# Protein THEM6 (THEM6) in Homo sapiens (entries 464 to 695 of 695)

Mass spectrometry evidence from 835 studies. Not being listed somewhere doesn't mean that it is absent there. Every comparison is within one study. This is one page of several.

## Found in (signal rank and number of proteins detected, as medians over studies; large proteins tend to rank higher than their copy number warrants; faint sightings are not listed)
pericytes (Homo sapiens with Severe acute respiratory syndrome coronavirus 2) | rank 3900 of 6500 (1 study)
KG-1a cells | rank 3700 of 6000 (1 study)
CD4+CCR6+ T cells | rank 3400 of 5000 (1 study)
head and neck squamous cell carcinoma tumor | rank 4600 of 9200 (1 study)
EOL-1 cells | rank 3700 of 5900 (1 study)
pericytes (Homo sapiens with Human immunodeficiency virus 1 with Severe acute respiratory syndrome coronavirus 2) | rank 3900 of 6500 (1 study)
dermal fibroblasts | rank 3900 of 6400 (3 studies, 3600 to 4300)
kidney tubulointerstitium | rank 4100 of 6800 (1 study)
HFF-1 cells (Homo sapiens with Human betaherpesvirus 5) | rank 3500 of 5100 (1 study)
LX-2 cells | rank 4200 of 7300 (2 studies, 3800 to 4700)
iPSC-derived retinal pigment epithelium | rank 4400 of 7600 (1 study)
induced pluripotent stem cells | rank 4400 of 7700 (4 studies, 3300 to 6300)
mesangial cells | rank 4200 of 6800 (1 study)
luminal progenitor cells | rank 3900 of 5800 (1 study)
NALM-6 cells | rank 4600 of 8100 (1 study)
metastatic pancreatic ductal adenocarcinoma tumor | rank 4300 of 7000 (1 study)
HUVEC-CS cells | rank 3900 of 5900 (1 study)
LNCaP AI cells | rank 4200 of 6700 (1 study)
lentoid bodies | rank 4800 of 8700 (1 study)
iPSC-derived neural cells | rank 4700 of 8300 (1 study)
RCC4 cells | rank 4100 of 6300 (1 study)
CD34+ hematopoietic stem/progenitor cells | rank 4300 of 7000 (1 study)
Ewing sarcoma xenograft tumors (Homo sapiens with Mus musculus) | rank 3900 of 5600 (1 study)
induced hepatocytes | rank 4000 of 5900 (1 study)
dermal microvascular endothelial cells | rank 4200 of 6500 (1 study)
K029A cells | rank 4200 of 6300 (1 study)
LP-1 cells | rank 4700 of 8100 (1 study)
DKFZ-BT66 cells | rank 4000 of 5700 (1 study)
1BR3-hTERT cells | rank 4500 of 7400 (1 study)
OCI-AML5 cells | rank 4000 of 5900 (1 study)
LM2 cells | rank 4500 of 7400 (1 study)
cholangiocytes | rank 4600 of 7500 (1 study)
osteosarcoma cells | rank 4500 of 7100 (1 study)
BJ-5ta cells | rank 4300 of 6400 (1 study)
SNU-423 cells | rank 4600 of 6600 (1 study)
SEM cells | rank 5200 of 8100 (1 study)
osteoblasts | rank 4900 of 7100 (1 study)
JJN-3 cells | rank 5400 of 8400 (1 study)
NCI-H929 cells | rank 5500 of 8500 (1 study)
trophectoderm-like cells | rank 5600 of 8600 (1 study)
embryoid bodies | rank 6000 of 9500 (1 study)
mammary xenograft tumor (Homo sapiens with Mus musculus) | rank 5600 of 8300 (1 study)
embryonic stem cells | rank 5900 of 8900 (3 studies, 4500 to 6200)

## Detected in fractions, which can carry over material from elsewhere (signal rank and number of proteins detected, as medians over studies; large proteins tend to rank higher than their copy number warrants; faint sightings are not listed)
RT4 cells, amyloid fraction | rank 11 of 1300 (1 study)
MCF7 cells, membrane and organelle fraction | rank 180 of 1800 (1 study)
NGP cells, plasma membrane | rank 420 of 5500 (1 study)
SK-BR-3 cells, membranes | rank 300 of 2500 (1 study)
HEK293T cells, SEC61b-positive ER membrane vesicles | rank 260 of 1700 (1 study)
liver, microsomes | rank 510 of 3800 (1 study)
metastatic melanoma tissue, extracellular vesicles | rank 670 of 6000 (1 study)
HEK293 cells, mitochondria | rank 750 of 7000 (2 studies, 390 to 1100)
ARPE-19 cells, late endosomes | rank 440 of 2400 (1 study)
ascites, extracellular vesicles | rank 490 of 2900 (1 study)
retinal pigment epithelium, mitochondria-enriched fraction | rank 620 of 4100 (1 study)
lung adenocarcinoma cell lines, membranes | rank 470 of 2200 (1 study)
SK-N-BE(2)-C cells, plasma membrane | rank 710 of 4900 (1 study)
A549 cells, early endosomes (Homo sapiens with Influenza A virus) | rank 880 of 7400 (1 study)
PNT2 cells, membranes | rank 590 of 3000 (1 study)
NLF cells, plasma membrane | rank 700 of 4300 (1 study)
HEK293 cells, polysome fractions 9-10 | rank 590 of 2900 (1 study)
IMR-5 cells, plasma membrane | rank 750 of 4500 (1 study)
PC-3 cells, membranes | rank 750 of 4600 (1 study)
neuroblastoma xenograft, plasma membrane | rank 740 of 4300 (1 study)
NB-EBC1 cells, plasma membrane | rank 800 of 5000 (1 study)
umbilical vein endothelial cells, mitochondria | rank 610 of 2900 (1 study)
umbilical vein endothelial cells, mitochondria (Homo sapiens with Acinetobacter baumannii) | rank 580 of 2600 (1 study)
lung, extracellular vesicles | rank 500 of 1800 (1 study)
SK-N-AS cells, plasma membrane | rank 780 of 4400 (1 study)
HEK293T cells, REEP5-positive ER membrane vesicles | rank 730 of 3700 (1 study)
A549 cells, late endosomes (Homo sapiens with Influenza A virus) | rank 1000 of 7200 (1 study)
MCF-7 cells, extracellular vesicles | rank 570 of 2100 (1 study)
HCT116 cells, nucleus | rank 850 of 4700 (1 study)
SH-SY5Y cells, plasma membrane | rank 940 of 4600 (1 study)
ARPE-19 cells, early endosomes | rank 730 of 2600 (1 study)
Caco-2 cells, membranes | rank 740 of 2600 (1 study)
PC-3 cells, extracellular vesicles | rank 880 of 3600 (1 study)
liver, low-speed pellet | rank 990 of 3600 (1 study)
Kelly cells, plasma membrane | rank 970 of 3400 (1 study)
glioblastoma cells, mitochondria-associated membranes | rank 1600 of 7500 (1 study)
cerebral cortex, microvessels | rank 1600 of 6100 (1 study)

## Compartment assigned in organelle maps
endoplasmic reticulum (UniProt gives secreted) | Flp-In 293 cells, liver, HEK293 cells, SGBS adipocytes, U2OS cells, THP-1 cells, iNeurons, CFBE41o- cells, A549 cells

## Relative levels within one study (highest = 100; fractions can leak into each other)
autonomic ganglia cancer cell lines 100, stomach cancer cell lines 95, prostate cancer cell lines 86, pleura cancer cell lines 78, down to soft tissue cancer cell lines 28
HCC1419 cells 100, MCF7 cells 26, BT-20 cells 23, HCC1143 cells 19, down to HCC38 cells 13
SUM185PE cells 100, HCC2157 cells 80, MDA-MB-453 cells 63, HCC1599 cells 63, down to MDA-MB-468 cells 42
hepatocytes 100, hepatic stellate cells 10, liver sinusoidal endothelial cells 9, Kupffer cells 5
RKO cells 100, HT-29 cells 34, induced pluripotent stem cells 19
BV-173 cells cell surface 100, EBV B lymphoblastoid cells cell surface 81, TOM-1 cells cell surface 37, SUP-B15 cells cell surface 37, down to RS4;11 cells cell surface 29
KG-1 cells 100, HL-60 cells 96, ME-1 cells 84, MV4-11 cells 60, down to HEL92.1.7 cells 5
SH-4 cells 100, SK-MEL-3 cells 37, SK-MEL-1 cells 20, A375 cells 15, down to RPMI-7951 cells 11
COG-LL-394h cells 100, 697 cells 92, SUP-B15 cells 89, TANOUE cells 88, down to P30-OHKUBO cells 24
TT cells 100, COR-L24 cells 58, SU.86.86 cells 56, KYSE-270 cells 44
SK-N-AS cells 100, CAL-33 cells 80, Jurkat cells 60, HEK293T cells 27
HuH-1 cells 100, PH5CH hepatocytes 70, HepG2 cells 65, HLF cells 59, down to PLC/PRF/5 cells 11
MCF7 cells 100, A431 cells 44, SK-MEL-2 cells 43, NCI-H2030 cells 37, down to K562 cells 9
PANC-1 cells 100, HPAC cells 79, Panc 10.05 cells 73, MIA PaCa-2 cells 58, down to AsPC-1 cells 39
LNCaP cells 100, MCF7 cells 86, RKO cells 48, A549 cells 46, down to U2OS cells 7
HuH-1 cells 100, PH5CM-LTb1 cells 78, PH5CH-LTm cells 77, PH5CH cells 70, down to PLC/PRF/5 cells 11
KURAMOCHI cells 100, CaOV3 cells 86, OVSAHO cells 83, A2780 cells 42, down to SK-OV-3 cells 18
gastric tumor tissue 100, gastric tumor tissue immune cells 12, gastric tumor stroma 11
NOMO-1 cells 100, MOLM-16 cells 27, K562 cells 26
fractions of HEK293T cells: REEP5-positive ER membrane vesicles 100, microsomes 15, whole 12
fractions of HEK293T cells: SEC61b-positive ER membrane vesicles 100, microsomes 10, whole 5
fractions of MDA-MB-231 cells: motile vesicles 100, blebbisomes 79, large extracellular vesicles 73, small extracellular vesicles 7

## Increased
human ASC/TERT1 adipose-derived mesenchymal stem cells carrying an empty vector; osteogenic induction for 14 days vs growth medium (day 0), mock control cells: 2.1× (n=3)
extracellular vesicles isolated from the interstitium of human colon tissue; colon tumour vs non-tumour mucosa: 2× (n=10)
formalin-fixed paraffin-embedded tissue from colorectal cancer patients; primary colorectal cancer tumour vs normal colon tissue: 1.8× (n=16)
colon tissue from colorectal cancer patients; colorectal cancer tumor vs adjacent normal tissue: 1.7× (n=45)
10-week cortical organoids differentiated from human induced pluripotent stem cells vs human induced pluripotent stem cells (UCLiOO017-A-1 line); cortical organoids (IDMA medium) vs undifferentiated iPSCs: quantified only in IDMA organoid (n=3)
10-week cortical organoids differentiated from human induced pluripotent stem cells vs human induced pluripotent stem cells (UCLiOO017-A-1 line); cortical organoids (BrainPhys medium) vs undifferentiated iPSCs: quantified only in BrainPhys organoid (n=3)
cultured human cells; STM METTL3 inhibitor vs DMSO: 1.5× (n=4)
adipocytes differentiated in culture from stromal vascular fraction cells of human subcutaneous adipose tissue; rosiglitazone vs solvent control: 9.8× (n=7)
embryoid bodies differentiated from human H9 embryonic stem cells vs human H9 embryonic stem cells; embryoid body differentiation vs undifferentiated stem cells: 1.4× (n=3)
laser-microdissected epithelial cells from human fallopian tube lesions and high-grade serous carcinoma; invasive carcinoma vs FOXJ1-negative epithelium: 1.5× (n=6)
patient-derived GNS166 glioma stem cells cultured as adherent neural stem cell cultures; 5 µM FRB44 vs untreated: 2× (n=4)
patient-derived GNS166 glioma stem cells cultured as adherent neural stem cell cultures; 5 µM FRB56 vs untreated: 1.8× (n=4)
human HCT-116 colon cancer cells; CB039 (24 h) vs DMSO: 1.6× (n=4)
human HCT-116 colon cancer cells; CB093 (24 h) vs DMSO: 1.7× (n=4)
human HEK293 cells; MRPS27 knockout vs wild type: 2× (n=4)
human HEK293T cells; HBO1 overexpression vs empty vector: quantified only in HBO1 overexpression (n=3)
human Hep3B hepatoma cells with endogenous PNPLA3 (HiBiT-tagged); PNPLA3-I148M vs wild-type PNPLA3: 1.3× (n=8)
human HFF-1 foreskin fibroblasts; HCMV infection (72 h) vs mock, in ZAP knockout cells: 1.5× (n=4)
human HT-1080 fibrosarcoma cells; RSL3 vs vehicle (DMSO): 1.5× (n=3)
human hiPSC-derived Ngn2-induced neurons vs human hiPSCs; Ngn2-induced neurons (18 days) vs hiPSCs: 5.3× (n=2)
H9 human embryonic stem cells differentiating into induced neurons by NGN2 induction; day 2 vs day 0 of neuronal differentiation: 1.6× (n=2)
human H9 embryonic stem cell-derived induced neurons at day 20 of differentiation; ATG12 knockout vs wild type: 1.6× (n=4)
human iPSC-derived cells carrying doxycycline-inducible NGN2, cultured feeder-free; day 14 of neuronal induction vs undifferentiated iPSCs: 2.4× (n=3)
human iPSC-derived cardiomyocytes; day 60 vs day 5 of maturation, wild type: 6.9× (n=3)
human iPSC-derived cardiomyocytes; day 60 vs day 5 of maturation, cTnC D65A mutant: 2.2× (n=3)
human induced pluripotent stem cells differentiated into keratinocytes in culture; day 17 of differentiation vs day 0: 4.8× (n=5)
human Ff-I01 iPSCs differentiated into hepatocyte-like cells in 2D culture; day 4 of differentiation vs day 0 iPSCs: 5× (n=2)
human Ff-I01 iPSCs differentiated into hepatocyte-like cells in 2D culture; day 7 of differentiation vs day 0 iPSCs: 3.5× (n=3)
human Ff-I01 iPSCs differentiated into hepatocyte-like cells in 2D culture; day 9 of differentiation vs day 0 iPSCs: 2.8× (n=3)
human Ff-I01 iPSCs differentiated into hepatocyte-like cells in 2D culture; day 11 of differentiation vs day 0 iPSCs: 2.5× (n=3); this study has 3 more such comparisons
human K029A melanoma cells; chronic BRAF-inhibitor resistant vs parental, both DMSO-treated: 1.4× (n=3)
lysosomes isolated by Lyso-IP from human K562 CRISPRi cells (total lysosomal extract); ATP6V1E1 knockdown vs non-targeting control: 1.8× (n=3)
immortalized human KM155C25 skeletal muscle satellite cells; differentiation day 2 (48 h) vs proliferating myoblasts (day -1): 1.5× (n=3)
immortalized human KM155C25 skeletal muscle satellite cells; differentiation day 3 (72 h) vs proliferating myoblasts (day -1): 1.9× (n=3)
immortalized human KM155C25 skeletal muscle satellite cells; differentiation day 4 (96 h) vs proliferating myoblasts (day -1): 2.2× (n=3)
human MCF-7 breast cancer cells FACS-sorted from 3D spheroids; co-culture with neural progenitor cells vs spheroids alone: 2× (n=4)
human MCF7 breast cancer cells; tamoxifen-resistant (TAMR) vs parental, both serum-starved and unstimulated: 1.9× (n=3)
human MCF7 breast cancer cells; long-term estrogen-deprived (LTED) cells in their own estrogen-free medium vs parental cells in normal medium: 1.5× (n=3)
human MCF7 breast cancer cells; tamoxifen-resistant (TAMR) cells with 4-hydroxytamoxifen vs parental cells in normal medium: 2.1× (n=3)
human MCF7 breast cancer cells; long-term estrogen deprivation vs parental regular medium: 1.6× (n=3)
human MDA-MB-231 triple-negative breast cancer cells; cisplatin-resistant vs cisplatin-sensitive: 2.1× (n=3)
human MDA-MB-231 triple-negative breast cancer cells; cisplatin-resistant vs cisplatin-sensitive: 2.8× (n=3)
WHO grade I meningioma tumour tissue from patients; formalin-fixed paraffin-embedded vs fresh frozen preservation: 2× (n=8)
primary human myotubes differentiated in culture from skeletal muscle myoblasts in serum-free medium; day 10 vs day 1 of differentiation, without IGF1: 2.3× (n=4)
human pancreatic ductal adenocarcinoma cells; JWJ-01-306 (5 days) vs DMSO: 2.1× (n=3)
human pancreatic ductal adenocarcinoma cells; sotorasib plus JWJ-01-306 vs sotorasib alone (5 days): 2.5× (n=3)
human PaTu-8902 pancreatic cancer cells; 500 nM brequinar (7 days) vs DMSO: 1.3× (n=3)
human PC3 prostate cancer cells vs human RWPE-1 benign prostate epithelial cells; PC3 prostate cancer cells vs benign RWPE-1 cells, both in MEM: 1.8× (n=3)
in vitro differentiated human SGBS adipocytes; 10 µM TBBPA vs DMSO (8 days): 1.6× (n=4)
human SH-SY5Y neuroblastoma cells; retinoic acid in 10% FBS for 6 days vs undifferentiated: 2.8× (n=3)
human SH-SY5Y neuroblastoma cells; retinoic acid in 3% FBS for 6 days vs undifferentiated: 2.5× (n=3)
human SH-SY5Y neuroblastoma cells; differentiation for 10 days vs undifferentiated, wild type: 2.2× (n=3)
patient-derived SU-DIPGXIII diffuse midline glioma cells; FB23-2 (8 µM, 24 h) vs DMSO: 2.4× (n=3)
human naive pluripotent stem cells differentiated in 2D culture toward trophectoderm; 2% DMSO vs N2B27 medium without DMSO: 1.7×

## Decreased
ascending colon biopsies from pediatric patients; Crohn's disease affected area vs control: 2.1× (n=32)
ascending colon biopsies from pediatric patients; ulcerative colitis affected area vs control: 2.1× (n=30)
chromatin fraction of human BLaER1 cells; 24 h after induction vs uninduced, both DMSO vehicle: 2.1× (n=3)
human HCCLM3 hepatocellular carcinoma cells; TGFB1 (10 ng/mL, 48 h) vs untreated: 1.5× (n=3)
human HCT116 colorectal cancer cells; BRG1 knockout after 8 months vs early time point: 1.3× (n=2)
mitochondria isolated from human HEK293 cells; GTPBP8 knockout vs wild type: 1.7× (n=3)
human HEK293 cells; COX6B1 knockout vs wild type: 2.1× (n=3)
human HEK293 cells; ATP5F1B knockout vs wild type: 2.9× (n=3)
human HEK293 cells; SDHA knockout vs control: 2× (n=3)
human induced pluripotent stem cells 201B7 vs human dermal fibroblasts HDF1388 in culture; iPSC 201B7 vs parental dermal fibroblasts: quantified only in Fibroblasts (n=3)
RIPA-soluble protein fraction of human liver tissue; severe alcohol-related hepatitis vs healthy liver: 1.8× (n=11)
lung tissue of non-small cell lung cancer patients; lung tumor vs normal tumor-adjacent tissue: 1.5× (n=25)
human MCF10A cells; TGF-β1 (10 days) vs untreated: 1.5× (n=2)
human MCF7 breast cancer cells; miR-200c knockout vs wild type, both treated with 5 µM doxorubicin for 6 h: 2× (n=3)
laser-microdissected cells from formalin-fixed prostate tissue of a patient with signet ring cell carcinoma; signet ring carcinoma cells vs non-cancerous epithelial cells: 1.8× (n=3)
human RPE1 cells arrested in G1 with palbociclib; palbociclib 6 days vs 2 days: 1.5× (n=3)
human RPE1 cells arrested in G1 with palbociclib; enlarged cells vs contact-inhibited cells, both in palbociclib for 6 days: 1.3× (n=3)
human SUM159 breast cancer cells; MZ1-resistant vs parental: 2.3× (n=4)
human U251 glioblastoma cells under continuous temozolomide treatment; temozolomide for 6 days vs untreated: 1.6× (n=5)
human WERI-RB1 retinoblastoma cells; etoposide-resistant WERI-ETOR vs parental WERI-RB1: 1.9× (n=5)

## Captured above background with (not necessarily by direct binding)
anti-HA pull-downs from human A549 cells expressing HA-tagged viral proteins; HA-SARS-CoV-2 ORF3 pull-down vs control pull-down: 2.7× (n=4)
anti-HA pull-downs of ER-enriched post-mitochondrial fractions from human A549 cells; calnexin-HA pull-down vs untagged-cell pull-down, mock-infected: quantified only in CNX-HA mock (n=6)
anti-FLAG pull-downs from human AC16 cardiomyocytes; FLAG-PLIN5 pull-down vs FLAG-β-Gal pull-down: quantified only in PLIN5 wt IP (n=3)
anti-FLAG pull-downs from human AC16 cardiomyocytes; FLAG-PLIN5(Δ461-463) pull-down vs FLAG-β-Gal pull-down: quantified only in PLIN5 Δ461-463 IP (n=3)
anti-FLAG pull-downs from human BT-12 atypical teratoid rhabdoid tumor cells; 3xFLAG-AMBRA1 pull-down vs 3xFLAG alone: 2.2× (n=5)
StcE E447D mucin pull-downs from human Capan-2 pancreatic cancer cell lysate vs human Capan-2 pancreatic cancer cell lysate; StcE E447D pull-down vs unenriched lysate: 36× (n=3)
streptavidin pull-downs from human cultured cells expressing BirA*-Flag fusions; PHB2-BirA*-Flag pull-down vs BirA*-Flag alone: 3.6× (n=3)
neutravidin pull-downs of clicked probe-labeled proteins from human epithelial cancer cells; x-alk-IAA probe with UV vs DMSO vehicle: 3.6× (n=4)
anti-HA pull-downs from human glioblastoma cells; CD47 pull-down vs control vector: quantified only in CD47 full length (n=3)
Strep-Tactin pull-downs from human HEK293 Jump-In cells expressing Strep-HA tagged bait; SLC6A8 wild-type pull-down vs GFP alone: quantified only in SLC6A8 WT (n=2)
StrepTactin pull-downs from doxycycline-induced human HEK 293 cells overexpressing a Strep-HA-tagged bait; SLC4A2 pull-down vs GFP alone: quantified only in SLC4A2 (n=2)
StrepTactin pull-downs from doxycycline-induced human HEK 293 cells overexpressing a Strep-HA-tagged bait; SLC4A4 pull-down vs GFP alone: quantified only in SLC4A4 (n=2)
streptavidin pull-downs of biotinylated proteins from human Flp-In T-REx 293 cells expressing TurboID fusions; TurboID-TMEM192 vs cytosolic TurboID-NES, both after starvation and replenishment: quantified only in TMEM192 replenished (n=3)
anti-FLAG pull-downs from human HEK293T cells expressing FLAG-tagged constructs; wild-type NOD2 pull-down vs RFP control: quantified only in WT NOD2 (n=3)
probe-labelled, click-enriched proteins from human HEK293T cells overexpressing ZDHHC20; ZDHHC20(Y181G) vs wild-type ZDHHC20, both labelled with 18-Bz probe: quantified only in Y181G mutant (n=4)
anti-GFP pull-downs from human HEK293T cells transiently expressing split-Venus fragments; FAM134C homodimer pull-down vs Venus fragments alone: 3.4× (n=3)
anti-GFP BiCAP pull-downs from human HEK293T cells co-expressing V1 and V2 constructs; FAM134B BiCAP pull-down vs control vector pull-down: 4× (n=3)
anti-GFP BiCAP pull-downs from human HEK293T cells co-expressing V1 and V2 constructs; FAM134B BiCAP pull-down vs control vector pull-down, both with Torin 1: 7.5× (n=3)
Af1521 macrodomain pull-downs from human HEK293T cells expressing YFP-PARP14 vs empty control-bead pull-downs from human HEK293T cells expressing YFP-PARP14; Af1521 beads vs empty beads, with wild-type PARP14 expressed: quantified only in WT Af1521 (n=5, technical repeats)
Strep-Tactin pull-downs from human HEK293T cells transiently transfected with Strep/FLAG-tagged bait; TTC30A wild type pull-down vs RAF1 control pull-down: 4.7× (n=6)
anti-FLAG pull-downs from human HEK293T cells co-expressing PLD3 and FICD; PLD3-FLAG pull-down vs untagged PLD3 control: 15× (n=3)
anti-FLAG pull-downs from human HEK293T cells co-expressing FICD and PLD3; FICD-FLAG pull-down vs untagged FICD control: 3.8× (n=3)
human HEK293T cells expressing EMC3-mScarlet epitope-tag constructs; ER-tag anti-HA IP vs control-tag IP: quantified only in ER IP (n=3)
anti-GFP pull-downs from human HEK293T cells transfected with GFP constructs; BBS6-GFP pull-down vs GFP alone: quantified only in BBS6 bait (n=4)
streptavidin pull-downs of miniTurbo proximity labelling in human KBM7 cells; APH1A-miniTurbo pull-down vs GFP-miniTurbo, both DMSO: 2.1× (n=3)
anti-FLAG pull-downs from human MDA-MB-231 cells; Flag-UBL3 pull-down vs Flag empty vector: 9.2× (n=3)
anti-FLAG pull-downs from human MDA-MB-231 cells; Flag-UBL3 pull-down vs Flag-UBL3 C113/114A mutant pull-down: 5.9× (n=3)
StcE E447D mucin pull-downs from human OVCAR-3 ovarian cancer cell lysate vs human OVCAR-3 ovarian cancer cell lysate; StcE E447D pull-down vs unenriched lysate: 32× (n=3)
streptavidin-type (NeutrAvidin) enrichment of probe-labelled proteins from human SJSA-1 cells; OB-b3 probe vs parent compound OB-b alone: quantified only in probe (n=4)
biotin-neutravidin enrichments of photo-crosslinked, clicked proteins from human SJSA-1 osteosarcoma cells; probe PP-2 vs parent compound without probe: quantified only in probe (n=4)
StcE E447D mucin pull-downs from human SK-BR-3 breast cancer cell lysate vs human SK-BR-3 breast cancer cell lysate; StcE E447D pull-down vs unenriched lysate: 20× (n=3)
anti-Flag pull-downs from human SW620 colorectal cancer cells; SLAP-Flag pull-down vs control pull-down: 4.2× (n=3)
BioID proximity-labelled proteins from human T-REx HEK293 cells; NS4A BioID vs negative control: 4.3× (n=4)
anti-Cav-1 pull-downs from human XG-21 myeloma cells vs anti-IgG isotype control pull-downs from human XG-21 myeloma cells; Cav-1 pull-down vs IgG isotype control pull-down: quantified only in Cav-1 IP (n=5)

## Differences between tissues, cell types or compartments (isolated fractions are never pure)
Homo sapiens; blood outgrowth endothelial cells vs umbilical vein endothelial cells, both untreated: 1.8× lower (n=3)
extracellular vesicles isolated by density gradient from postmortem brain tissue of individuals with Alzheimer's disease; density fraction 7 (mitochondria-enriched EVs) vs fraction 4 (endo-lysosomal-enriched EVs): 1.8× higher (n=8)
archival FFPE triple-negative breast cancer tissue, laser-microdissected cellular neighborhoods; immune-enriched vs tumor-enriched cellular neighborhood: 1.6× lower (n=4)
Homo sapiens CD4+ T cells; membrane/organelle fraction vs cytosol, resting cells: 5.8× higher (n=3)
cortical brain tissue of healthy adult humans; isolated cerebral vessels vs bulk cortical tissue: 7.9× higher (n=4)
laser-microdissected epithelial cells from human fallopian tube lesions and high-grade serous carcinoma; FOXJ1-positive vs FOXJ1-negative epithelium: 1.7× lower (n=25)
Homo sapiens; tumor cell regions vs cancer-associated fibroblast regions: 9.3× higher (n=3)
Homo sapiens; HCT116 vs HCT15 cells, both with BSA vehicle: 1.7× lower (n=6)
human HEK293T cells expressing cleavable epitope-tagged SEC61b; microsomes vs cell lysate: 1.9× higher (n=3)
Homo sapiens; hepatic stellate cells vs hepatocytes: 9.5× lower (n=3)
Homo sapiens; HUVECs vs iPSCs: 5.4× higher (n=3)
Homo sapiens; KURAMOCHI vs NIHOVCAR3 cells: 2.4× higher (n=6)
sorted cells of the IDH1-mutant astrocytoma-derived line LGG275 after growth factor withdrawal; CD44-negative GLAST-negative oligodendrocyte-like cells vs CD44-positive GLAST-positive astrocyte-like cells: 1.5× lower (n=3)
Homo sapiens; liver sinusoidal endothelial cells vs hepatocytes: 10× lower (n=3)
Homo sapiens; MCF-7 vs HEK293 cells: 20× higher (n=3)
extracellular vesicles from human MDA-MB-231 breast cancer cells; MoVes vs small EVs: 15× higher (n=3)
human neural stem cells; nucleus vs cytosol: 2.3× higher (n=4)
Homo sapiens; hSYN1::dTomato+ neurons vs SOX2::EGFP+ progenitors at day 40: 1.5× lower (n=3)
Homo sapiens; RKO cells vs iPSCs: 5× higher (n=3)
Homo sapiens cell surface; RS4;11 B-ALL cells vs EBV B lymphoblastoid cells: 2.6× lower (n=3)
Homo sapiens; SCC-25 cells vs HSC-6 cells: 1.5× lower (n=3)